Homo sapiens MAP1LC3A (Microtubule-associated protein 1 light chain 3 alpha)

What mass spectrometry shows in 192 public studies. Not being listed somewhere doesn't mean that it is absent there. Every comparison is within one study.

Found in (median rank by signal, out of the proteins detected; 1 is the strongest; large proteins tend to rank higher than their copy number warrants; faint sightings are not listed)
Purkinje cells: rank 63 of 3400 (1 study)
KCNR cells: rank 270 of 8700 (1 study)
brain organoids (Homo sapiens with Oropouche virus): rank 210 of 5200 (1 study)
Mast97 cells: rank 290 of 8700 (1 study)
MAST109 cells: rank 340 of 8700 (1 study)
amygdala: rank 160 of 1700 (1 study)
temporal cortex: rank 280 of 4800 (2 studies, 260 to 290)
cerebral cortex: rank 310 of 5500 (4 studies, 39 to 890)
white matter: rank 280 of 3100 (4 studies, 200 to 4100)
gingival fibroblasts (Homo sapiens with Human alphaherpesvirus 1): rank 380 of 5200 (1 study)
middle temporal gyrus: rank 340 of 3200 (1 study)
sensorimotor cortex: rank 350 of 3200 (1 study)
meninges: rank 350 of 3100 (1 study)
trigeminal ganglion: rank 310 of 2300 (1 study)
CA1 region of hippocampus: rank 500 of 5300 (1 study)
entorhinal cortex: rank 500 of 4800 (1 study)
brain endothelial cells: rank 690 of 8500 (1 study)
hippocampus: rank 490 of 4100 (4 studies, 160 to 700)
blood outgrowth endothelial cells: rank 710 of 8300 (1 study)
liver endothelial cells: rank 730 of 8400 (1 study)
dorsolateral prefrontal cortex: rank 440 of 2800 (1 study)
coronary artery endothelial cells: rank 580 of 4800 (2 studies, 440 to 720)
cardiac endothelial cells: rank 770 of 8400 (1 study)
lung endothelial cells: rank 780 of 8500 (1 study)
cerebellum: rank 520 of 3700 (3 studies, 210 to 2200)
kidney endothelial cells: rank 790 of 8500 (1 study)
perirhinal cortex: rank 610 of 4900 (1 study)
aortic endothelial cells: rank 810 of 8600 (1 study)
olfactory bulb: rank 500 of 3000 (2 studies, 320 to 680)
occipital cortex: rank 600 of 3800 (1 study)
cardiac fibroblasts: rank 650 of 3900 (1 study)
interventricular septum: rank 850 of 5400 (1 study)
medulla oblongata: rank 650 of 2900 (1 study)
glioblastoma tumor: rank 720 of 3100 (1 study)
brain: rank 880 of 4700 (5 studies, 110 to 1300)
induced neurons: rank 1100 of 5900 (3 studies, 1000 to 4000)
substantia nigra: rank 1000 of 5000 (2 studies, 240 to 1900)
A2780 cells: rank 1300 of 7300 (1 study)
retina: rank 950 of 4100 (2 studies, 720 to 1200)
stratum corneum: rank 880 of 3500 (1 study)
carotid atherosclerotic plaque: rank 1000 of 4400 (1 study)
glioblastoma: rank 990 of 4300 (4 studies, 550 to 1800)
frontal cortex: rank 1000 of 3700 (5 studies, 160 to 2000)
iPSC-derived endothelial cells: rank 1400 of 6700 (1 study)
temporal lobe: rank 1000 of 3800 (1 study)
endothelial colony forming cells: rank 1500 of 8300 (1 study)
IMR-90 cells: rank 1500 of 7500 (1 study)
medulloblastoma: rank 1600 of 8200 (1 study)
medulloblastoma tumor: rank 1600 of 8300 (1 study)
pheochromocytoma cells: rank 1100 of 3600 (1 study)
prefrontal cortex: rank 760 of 1600 (3 studies, 480 to 2000)
melanoma: rank 1300 of 4800 (1 study)
HUVEC: rank 1800 of 8500 (3 studies, 1100 to 6100)
Merkel cell carcinoma xenograft tumor (Homo sapiens with Mus musculus): rank 2100 of 11000 (1 study)
brain microvascular endothelial cells: rank 1300 of 4400 (2 studies, 1200 to 1400)
iPSC-derived astrocytes: rank 1700 of 6900 (2 studies, 1500 to 2000)
choroid plexus organoids: rank 1700 of 6300 (1 study)
glioma stem cells: rank 2000 of 8500 (2 studies, 1200 to 2700)
cerebral organoids: rank 1700 of 6100 (7 studies, 250 to 2400)
iPSC-derived neurons: rank 1800 of 6600 (3 studies, 410 to 2900)
midbrain organoids: rank 1700 of 6300 (1 study)
motor cortex: rank 1200 of 3000 (1 study)
parietal cortex: rank 1400 of 3700 (1 study)
skeletal muscle: rank 1200 of 3000 (2 studies, 1200 to 1300)
umbilical vein endothelial cells: rank 1800 of 6500 (1 study)
left ventricle: rank 1700 of 5000 (3 studies, 860 to 3300)
cortical plate: rank 1300 of 2600 (1 study)
high-grade glioma: rank 1800 of 4600 (1 study)
BT-549 cells: rank 2400 of 7200 (2 studies, 2000 to 2700)
NCI-H1650 cells: rank 1600 of 3300 (1 study)
podocytes: rank 1400 of 2400 (1 study)
iPSC-derived macrophages: rank 2100 of 5300 (1 study)
sperm: rank 2100 of 5000 (3 studies, 680 to 3600)
SH-SY5Y cells: rank 2800 of 8400 (9 studies, middle half 930 to 4700)
brainstem: rank 2000 of 4000 (1 study)
dermal fibroblasts: rank 2400 of 5800 (6 studies, 440 to 3200)
myotubes: rank 2200 of 4800 (1 study)
astrocytes: rank 2400 of 5600 (1 study)
dental pulp stem cells: rank 2100 of 4400 (1 study)
brainstem organoids: rank 1800 of 3000 (1 study)
femoral artery: rank 1900 of 3600 (1 study)
AC16 cells (Homo sapiens with Severe acute respiratory syndrome coronavirus 2): rank 2100 of 4400 (1 study)
kidney organoids: rank 1900 of 3500 (1 study)
AML cells: rank 2700 of 6600 (1 study)
premotor cortex: rank 2000 of 3700 (1 study)
brown adipocytes: rank 1900 of 3100 (1 study)
fibroblasts: rank 2300 of 4700 (2 studies, 2000 to 2700)
colorectal tumor: rank 3500 of 10000 (1 study)
right atrium: rank 2600 of 5200 (2 studies, 2500 to 2700)
heart left ventricle: rank 2700 of 5500 (1 study)
astrocytes (Homo sapiens with Severe acute respiratory syndrome coronavirus 2): rank 2800 of 5600 (1 study)
astrocytes (Homo sapiens with Human immunodeficiency virus 1 with Severe acute respiratory syndrome coronavirus 2): rank 2800 of 5600 (1 study)
left atrium: rank 2700 of 5300 (1 study)
BJ-5ta cells: rank 3000 of 6400 (1 study)
Hs 578T cells: rank 2800 of 5500 (1 study)
valve interstitial cells: rank 3300 of 7600 (1 study)
myocardium: rank 3000 of 6000 (1 study)
urinary bladder: rank 2700 of 4600 (1 study)
heart: rank 2600 of 4200 (1 study)
skin fibroblasts: rank 2700 of 4400 (3 studies, 2200 to 3000)
A549 cells: rank 4000 of 9400 (2 studies, 2300 to 5600)
hepatic stellate cells: rank 3300 of 6400 (1 study)
mesenchymal stem cells: rank 3600 of 7500 (1 study)
MDA-MB-231 cells: rank 3500 of 7000 (3 studies, 1300 to 3800)
MRC-5 cells (Homo sapiens with Simian adenovirus Y25 with Severe acute respiratory syndrome coronavirus 2): rank 3400 of 5900 (1 study)
MRC-5 cells: rank 3400 of 5900 (1 study)
anterior lens capsule: rank 3300 of 5500 (1 study)
ovarian tumor: rank 4100 of 8100 (2 studies, 3200 to 5100)
head and neck squamous cell carcinoma tumor: rank 4400 of 9200 (1 study)
HFFF-TERT fibroblasts (Homo sapiens with Human betaherpesvirus 5): rank 3700 of 6200 (1 study)
SK-N-SH cells (Homo sapiens with Severe acute respiratory syndrome coronavirus 2): rank 3200 of 4600 (1 study)
NB1 cells: rank 4400 of 8300 (2 studies, 4300 to 4400)
liver: rank 4200 of 7500 (2 studies, 3400 to 5000)
cultured adipocytes: rank 3800 of 6000 (1 study)
mesangial cells: rank 4200 of 6800 (1 study)
fibroblasts (Homo sapiens with human cytomegalovirus): rank 4400 of 6600 (1 study)
MCF-7 cells: rank 4400 of 6600 (2 studies, 3500 to 5200)
cholangiocytes: rank 5000 of 7500 (1 study)
iPSC-derived neural cells: rank 5700 of 8300 (1 study)
lung: rank 6100 of 8800 (1 study)

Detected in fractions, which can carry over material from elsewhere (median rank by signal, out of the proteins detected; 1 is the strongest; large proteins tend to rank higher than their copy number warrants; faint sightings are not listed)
foreskin fibroblasts, cytoplasm: rank 410 of 5900 (1 study)
iPSC-derived motor neurons, synaptosomes: rank 400 of 3300 (1 study)
frontal cortex, sarkosyl-insoluble fraction: rank 340 of 2100 (1 study)
brain, extracellular matrix: rank 270 of 1200 (1 study)
brain, extracellular vesicles: rank 410 of 2400 (2 studies, 320 to 500)
IMR-90 cells, soluble fraction: rank 840 of 7100 (1 study)
spinal cord, synaptoneurosomes: rank 830 of 5500 (1 study)
fetal cortex cerebroids, cellular CHAPS-soluble fraction: rank 680 of 2700 (1 study)
iPSC-derived cardiac fibroblast matrix, decellularized extracellular matrix: rank 1000 of 5700 (1 study)
brain white matter, myelin: rank 940 of 4600 (1 study)
neuroblastoma xenograft, plasma membrane: rank 950 of 4400 (1 study)
foreskin fibroblasts, nucleus: rank 970 of 4500 (1 study)
white matter, extracellular vesicles: rank 1000 of 3500 (1 study)

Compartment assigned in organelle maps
ribosome: SGBS adipocytes

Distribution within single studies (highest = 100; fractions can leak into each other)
central nervous system cancer cell lines 100, bone cancer cell lines 54, pancreas cancer cell lines 39, autonomic ganglia cancer cell lines 37, down to haematopoietic and lymphoid cancer cell lines 13
BT-549 cells 100, MDA-MB-231 cells 42, HCC2157 cells 17, MDA-MB-453 cells 16, down to MDA-MB-468 cells 13
iPSC-derived endothelial cells 100, HUVEC 64, induced pluripotent stem cells 25
SNU-182 cells 100, HLF cells 58, Huh7 cells 54, HLE cells 48, down to HuH-1 cells 8
SNU-182 cells 100, HLF cells 58, PH5CH-LTm cells 57, Huh7 cells 54, down to HuH-1 cells 8
astrocytes 100, GIN31 cells 66, GIN28 cells 46, GIN8 cells 32
astrocytes membranes 100, GIN31 cells membranes 87, GIN8 cells membranes 49, GIN28 cells membranes 41
fractions of neural stem cells: nucleus 100, whole 41, cytosol 39

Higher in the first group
human A375 melanoma cells | gemcitabine plus JNK-IN-8 vs gemcitabine alone | 1.6x (n=3)
primary human coronary artery endothelial cells cultured for 7 days | 1% O2 vs 20% O2 for 7 days | 2.9x (n=5)
embryoid bodies differentiated from human H9 embryonic stem cells vs human H9 embryonic stem cells | embryoid body differentiation vs undifferentiated stem cells | 1.5x (n=3)
human EW-1 Ewing sarcoma cells with doxycycline-inducible EWSR1-FLI1 shRNA | doxycycline-induced EWSR1-FLI1 knockdown vs untreated | 1.9x (n=3)
human EW-3 Ewing sarcoma cells with doxycycline-inducible EWSR1-ERG shRNA | doxycycline-induced EWSR1-ERG knockdown vs untreated | 1.9x (n=3)
human Huh7 hepatoma cells | 10 mM FAC with copper vs untreated | 1.8x (n=4)
proliferative early-passage human IMR90 lung fibroblasts | serum starvation (0.01% FBS, 1 day) vs complete medium | 1.8x (n=3)
human iPSC-derived endothelial cells vs human induced pluripotent stem cells | iPSC-derived endothelial cells (day 21) vs undifferentiated iPSCs | 3.6x (n=3)
human KOLF2.1J iPSCs differentiated into neurons in culture | day 10 of neuronal differentiation vs undifferentiated iPSCs | quantified only in day 10 (n=5)
human KOLF2.1J iPSCs differentiated into neurons in culture | day 14 of neuronal differentiation vs undifferentiated iPSCs | quantified only in day 14 (n=5)
human KOLF2.1J iPSCs differentiated into neurons in culture | day 21 of neuronal differentiation vs undifferentiated iPSCs | quantified only in day 21 (n=5)
human KOLF2.1J iPSCs differentiated into neurons in culture | day 28 of neuronal differentiation vs undifferentiated iPSCs | quantified only in day 28 (n=5)
human Ff-I01 iPSCs differentiated into hepatocyte-like cells in 2D culture | day 4 of differentiation vs day 0 iPSCs | 2.5x (n=2)
kidney organoids differentiated from human induced pluripotent stem cells | day 34 vs day 22 of differentiation | 3.6x (n=3)
human LNCaP cells grown in charcoal-stripped serum medium | 10 nM R1881 vs ethanol vehicle | 2.6x (n=3)
human LUHMES cells differentiated towards neurons in culture | day 15 of differentiation vs day 0, wild type | 3.9x (n=3)
human MDA-MB-231 breast cancer cells | CD44 siRNA knockdown vs control | 1.3x (n=3)
WHO grade I meningioma tumour tissue from patients | formalin-fixed paraffin-embedded vs fresh frozen preservation | 3.4x (n=8)
human OCI-Ly18 diffuse large B cell lymphoma cells | DOT1L inhibitor plus EZH2 inhibitor vs DMSO | 1.6x (n=4)
human PaTu-8988T pancreatic cancer cells | 5 uM brequinar (24 h) vs DMSO | 2.6x (n=3)
human ReNcell neural stem cells differentiated into neurons | day 3 vs day 0 of neuronal induction, 2D culture | 2.8x (n=2)
human ReNcell neural stem cells differentiated into neurons | day 8 vs day 0 of neuronal induction, 2D culture | 3.7x (n=2)
human ReNcell neural stem cells differentiated into neurons | day 18 vs day 0 of neuronal induction, 2D culture | 4.4x (n=2)
human ReNcell neural stem cells differentiated into neurons | day 3 vs day 0 of neuronal induction, 3D culture | 1.5x (n=2)
in vitro differentiated human SGBS adipocytes | 10 µM TBBPA vs DMSO (8 days) | 2.8x (n=4)
in vitro differentiated human SGBS adipocytes | 10 µM TCBPA vs DMSO (8 days) | 1.7x (n=4)
human SH-SY5Y neuroblastoma cells | retinoic acid (7 days) vs vehicle | 3.9x (n=3)
human SH-SY5Y neuroblastoma cells | differentiated vs undifferentiated, wild type | 2.8x (n=3)
human SH-SY5Y neuroblastoma cells | retinoic acid then retinoic acid plus TPA in 10% FBS for 6 days vs undifferentiated | 2x (n=3)
human SH-SY5Y neuroblastoma cells | retinoic acid in 3% FBS for 6 days vs undifferentiated | 1.8x (n=3)
human SH-SY5Y neuroblastoma cells | retinoic acid then retinoic acid plus TPA in 3% FBS for 6 days vs undifferentiated | 2.3x (n=3)
small extracellular vesicles from human triple-negative breast cancer cells | chloroquine vs untreated, both in MAP1LC3B knockout | 1.7x (n=2)
tissue-engineered human veins | reconditioning with whole blood vs decellularized | 1.5x (n=15)

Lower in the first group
human acute myeloid leukaemia cells | TGS1 knockdown vs control shRNA | 4.7x (n=3)
adipocytes differentiated in culture from stromal vascular fraction cells of human subcutaneous adipose tissue | rosiglitazone vs solvent control | 2.3x (n=7)
human induced pluripotent stem cells 201B7 vs human dermal fibroblasts HDF1388 in culture | iPSC 201B7 vs parental dermal fibroblasts | 2.1x (n=3)
human Ff-I01 iPSCs differentiated into hepatocyte-like cells in 2D culture | day 9 of differentiation vs day 0 iPSCs | 1.4x (n=3)
human Ff-I01 iPSCs differentiated into hepatocyte-like cells in 2D culture | day 11 of differentiation vs day 0 iPSCs | 1.9x (n=3)
human Ff-I01 iPSCs differentiated into hepatocyte-like cells in 2D culture | day 13 of differentiation vs day 0 iPSCs | 2x (n=3)
human Ff-I01 iPSCs differentiated into hepatocyte-like cells in 2D culture | day 17 of differentiation vs day 0 iPSCs | 2.2x (n=2)
human Ff-I01 iPSCs differentiated into hepatocyte-like cells in 2D culture | day 21 of differentiation vs day 0 iPSCs | 1.5x (n=3)
human PC3 prostate cancer cells vs human RWPE-1 benign prostate epithelial cells | PC3 prostate cancer cells vs benign RWPE-1 cells, both in MEM | 1.8x (n=3)
human RWPE-1 benign prostate epithelial cells | KSFM vs MEM culture medium in RWPE-1 cells | 2.5x (n=3)
human SH-SY5Y neuroblastoma cells | differentiation for 10 days vs undifferentiated, wild type | 3.2x (n=3)

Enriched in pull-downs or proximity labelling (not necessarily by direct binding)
anti-p62 immunoprecipitates from human A549 cells vs IgG control immunoprecipitates from human A549 cells | p62 pull-down vs IgG control, untreated cells | 24x (n=4)

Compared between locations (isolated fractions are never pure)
extracellular vesicles isolated by density gradient from postmortem brain tissue of individuals with Alzheimer's disease | density fraction 7 (mitochondria-enriched EVs) vs fraction 4 (endo-lysosomal-enriched EVs) | 1.8x lower (n=8)
extracellular vesicles isolated by density gradient from postmortem brain tissue of individuals with Alzheimer's disease | density fraction 8 vs fraction 1 | 2.5x lower (n=5)
cortical brain tissue of healthy adult humans | isolated cerebral vessels vs bulk cortical tissue | 5.3x lower (n=4)
microdissected layers of human developing neocortex | cortical plate vs ventricular zone | 4.2x higher (n=4, technical repeats)
Homo sapiens | cultured fibroblasts vs cultured keratinocytes | quantified only in fibroblasts (n=5)
laser-microdissected epithelial cells from human fallopian tube lesions and high-grade serous carcinoma | FOXJ1-positive vs FOXJ1-negative epithelium | 2.4x higher (n=25)
Homo sapiens foreskin fibroblasts | nuclear vs cytoplasmic fraction, mock-infected | 2.2x lower (n=3)
Homo sapiens | hepatic stellate cells vs hepatocytes | quantified only in Stellate cells (n=3)
Homo sapiens | HepG2 cells vs PH5CH hepatocytes | 1.7x lower (n=3)
Homo sapiens | HUVECs vs iPSCs | 2.4x higher (n=3)
Homo sapiens iPSC-derived cortical neurons | neurites vs somata, wild-type ZNF804A | 9.7x higher (n=5)
human neural stem cells | nucleus vs whole cell input | 2.4x higher (n=4)
human neural stem cells | nucleus vs cytosol | 2.5x higher (n=4)